**NADH dehydrogenase [ubiquinone] 1 beta subcomplex subunit 1 (Ndufb1) in Rattus norvegicus**

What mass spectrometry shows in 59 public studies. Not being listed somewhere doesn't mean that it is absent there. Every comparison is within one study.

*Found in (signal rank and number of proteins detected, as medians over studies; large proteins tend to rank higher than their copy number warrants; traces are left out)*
  atrial cardiomyocytes; #280 of 4400 (1 study)
  heart left ventricle; #310 of 3300 (5 studies, 170 to 2200)
  muscle; #250 of 1400 (1 study)
  kidney tubules; #520 of 5900 (1 study)
  right ventricle; #240 of 1000 (1 study)
  heart; #450 of 2000 (12 studies, middle half 240 to 920)
  kidney; #650 of 4000 (6 studies, 190 to 2900)
  glomerulus; #840 of 6200 (1 study)
  cardiomyocytes; #700 of 3500 (2 studies, 260 to 1100)
  brain; #650 of 2800 (6 studies, 280 to 1100)
  blood; #460 of 1400 (1 study)
  gastrocnemius muscle; #250 of 400 (1 study)
  primary hepatocytes; #630 of 2200 (1 study)
  heart ventricle; #630 of 2100 (1 study)
  frontal cortex; #990 of 4800 (1 study)
  skeletal muscle; #740 of 2600 (2 studies, 300 to 1200)
  hippocampus; #1300 of 5600 (5 studies, 270 to 3700)
  bone marrow mesenchymal stromal cells; #1600 of 7300 (1 study)
  spinal dorsal horn; #800 of 1700 (1 study)
  spinal cord; #1400 of 4900 (3 studies, 700 to 1800)
  liver; #1100 of 3100 (10 studies, middle half 930 to 1400)
  nucleus accumbens; #1700 of 5900 (2 studies, 540 to 2800)
  neocortex; #1300 of 3300 (1 study)
  medial amygdala; #1500 of 4500 (1 study)
  testis; #1500 of 2900 (3 studies, 1300 to 3300)
  cerebral cortex; #1800 of 3900 (1 study)
  cerebellum molecular layer; #2100 of 5100 (1 study)
  spleen; #1600 of 2600 (1 study)
  astrocytes; #1800 of 3700 (1 study)
  cerebellar white matter; #2200 of 4900 (1 study)
  INS-1 cells; #2300 of 4600 (1 study)
  lung; #1800 of 2700 (1 study)
  INS-1E cells; #3800 of 10000 (1 study)
  RCS cells; #2200 of 3400 (1 study)
  NR8383 cells; #3100 of 6000 (1 study)
  cortical neurons; #3200 of 4700 (1 study)

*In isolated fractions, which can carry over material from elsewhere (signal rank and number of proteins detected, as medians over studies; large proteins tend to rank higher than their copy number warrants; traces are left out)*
  INS-1E cells, nucleus; #2000 of 9300 (1 study)

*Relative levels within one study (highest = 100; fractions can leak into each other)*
  heart 100, skeletal muscle 32, kidney 13, brain 12, down to spleen 2
  skeletal muscle 100, kidney 94, testis 25, lung 11
  fractions of INS-1E cells: nucleus 100, membranes 41, whole 37

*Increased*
  4 h after 13.5 min ischemia-reperfusion vs early time point, without preconditioning [left ventricular myocardium of adult male Sprague-Dawley rats]: 1.7× (n=8)

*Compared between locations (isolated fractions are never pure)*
  brain vs liver [Rattus norvegicus]: 1.9× higher (n=3)
  cardiac fibroblasts vs cardiomyocytes [Rattus norvegicus]: 4× lower (n=3)
  nucleus vs total lysate [Rattus norvegicus INS-1E cells]: 2.6× higher (n=3)
  kidney vs lung [Rattus norvegicus]: 4.7× higher (n=8, technical repeats)
  kidney vs liver [Rattus norvegicus]: 2.2× higher (n=3)
  liver vs brain [Rattus norvegicus]: 2.2× lower (n=8, technical repeats)
  lung vs kidney [Rattus norvegicus]: 8.2× lower (n=4)
  skeletal muscle vs liver, both fresh frozen [Rattus norvegicus]: 9.8× higher (n=4)
  skeletal muscle vs heart [Rattus norvegicus]: 2.6× lower (n=8, technical repeats)
  testis vs kidney [Rattus norvegicus]: 3.6× lower (n=4)